# Isohexonic acid

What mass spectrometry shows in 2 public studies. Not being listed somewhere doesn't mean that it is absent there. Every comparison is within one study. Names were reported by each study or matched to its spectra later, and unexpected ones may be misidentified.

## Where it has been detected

• pupa (Megachile rotundata)  1 study
• heart (Mus musculus)  1 study

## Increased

• R92W-TnT hypertrophic cardiomyopathy mutant vs control — heart tissue of mice from the R92W-TnT hypertrophic cardiomyopathy model line — 2.7x (n=8)
• red-eye pupae vs prepupae — whole pupae of the alfalfa leafcutting bee Megachile rotundata — 1.6x (n=20)